== PP_4515 Transcriptional regulator, MarR family in Pseudomonas putida [Q88EF0] ==

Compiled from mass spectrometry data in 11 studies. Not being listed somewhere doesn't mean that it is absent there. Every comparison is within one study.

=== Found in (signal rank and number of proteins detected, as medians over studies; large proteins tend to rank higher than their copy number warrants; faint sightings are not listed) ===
- cultured cells | rank 880 of 2000 (11 studies, middle half 820 to 1200)

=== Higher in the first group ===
- engineered Pseudomonas putida KT2440 strain grown in M9 minimal medium; L-malate added to D-alanine vs D-alanine alone: 1.8x (n=3)
- engineered Pseudomonas putida KT2440 strain grown in M9 minimal medium; p-coumarate added to D-alanine and L-malate vs D-alanine and L-malate alone: 2.2x (n=3)
- Pseudomonas putida KT2440 strain HGL0640 cultured in M9 glucose medium; isoprenol vs no isoprenol: 2.1x (n=3)
- Pseudomonas putida KT2440 engineered strain 2595; 48 h vs 8 h in deepwell plates: 1.6x (n=3)

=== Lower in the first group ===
- Pseudomonas putida KT2440 CRISPRi strains engineered for isoprenol production; CRISPRi PP_0368+PP_0437 vs control strain: 2.6x (n=3)
- Pseudomonas putida KT2440 CRISPRi strains engineered for isoprenol production; CRISPRi PP_0368+PP_0751+PP_0813 vs control strain: 1.8x (n=3)
- Pseudomonas putida KT2440 CRISPRi strains engineered for isoprenol production; CRISPRi PP_0368+PP_0751+PP_4189 vs control strain: 1.7x (n=3)
- Pseudomonas putida KT2440 CRISPRi strains engineered for isoprenol production; CRISPRi PP_0751+PP_0814+PP_4189 vs control strain: 1.7x (n=3); this study has 4 more such comparisons
- Pseudomonas putida KT2440 cells; 50 uM PQQ vs DMSO, start-phase culture: 1.6x (n=4)